At5g57040 (GLXI-LIKE) in Arabidopsis thaliana [Q9LTR8]

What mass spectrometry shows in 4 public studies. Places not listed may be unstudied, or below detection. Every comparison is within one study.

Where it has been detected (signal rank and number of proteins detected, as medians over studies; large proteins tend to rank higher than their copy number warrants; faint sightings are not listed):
• seed  rank 1600 of 7800 (1 study)

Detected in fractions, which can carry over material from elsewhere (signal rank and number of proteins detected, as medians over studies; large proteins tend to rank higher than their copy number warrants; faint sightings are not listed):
• leaf apoplast, apoplastic fluid  rank 480 of 1800 (1 study)

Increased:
• Cvi-0 vs Col-0, imbibed seeds, monosomal fraction [seeds of Arabidopsis thaliana accession Cvi-0 vs seeds of Arabidopsis thaliana accession Col-0]: 2.2× (n=3)
• Cvi-0 vs Col-0, imbibed seeds, polysomal fraction [seeds of Arabidopsis thaliana accession Cvi-0 vs seeds of Arabidopsis thaliana accession Col-0]: 3.4× (n=3)

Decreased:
• iron deficiency vs control [rosette leaves of hydroponically grown Arabidopsis thaliana Col-0 plants]: 1.5× (n=4)